Dihydropyrimidinase like 4 (DPYSL4), Sus scrofa [ENSSSCP00000011472.4]

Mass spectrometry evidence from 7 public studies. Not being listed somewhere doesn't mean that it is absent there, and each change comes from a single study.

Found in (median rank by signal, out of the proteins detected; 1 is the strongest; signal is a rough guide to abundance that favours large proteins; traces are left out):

  caudate nucleus; rank 300 of 5100 (1 study)
  cerebral cortex; rank 430 of 4600 (1 study)
  longissimus dorsi muscle; rank 600 of 5100 (1 study)
  pituitary gland; rank 1400 of 6400 (1 study)
  pancreas; rank 1800 of 6900 (1 study)
  pancreatic ductal organoids; rank 2100 of 8300 (1 study)
  endometrium; rank 2500 of 5100 (1 study)

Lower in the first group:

  6 months vs 0 months old, large-body Lijiang pigs [longissimus dorsi muscle of large-body Lijiang pigs]: 2.7-fold (n=3)
  6 months vs 0 months old, small-body Lijiang pigs [longissimus dorsi muscle of small-body Lijiang pigs]: 5.4-fold (n=3)

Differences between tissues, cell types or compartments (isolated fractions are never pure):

  jejunum vs proximal colon [gastrointestinal mucus of adult pig]: 1.6-fold lower (n=3)